Title: RPP30 (Ribonuclease P/MRP subunit p30), Sus scrofa [A0A8D1UP57]

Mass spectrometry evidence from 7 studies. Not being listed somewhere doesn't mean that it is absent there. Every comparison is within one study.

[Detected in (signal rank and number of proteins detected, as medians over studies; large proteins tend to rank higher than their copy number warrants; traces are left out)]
pituitary gland | no. 2300 of 6400 (1 study)
pancreatic ductal organoids | no. 3200 of 8300 (1 study)
granulosa cells | no. 2500 of 4300 (1 study)
left atrium | no. 3200 of 5200 (1 study)
right ventricle | no. 3300 of 5000 (1 study)
pancreas | no. 3900 of 6900 (1 study)
anterior pituitary cells | no. 3800 of 6400 (1 study)
liver | no. 3700 of 5600 (1 study)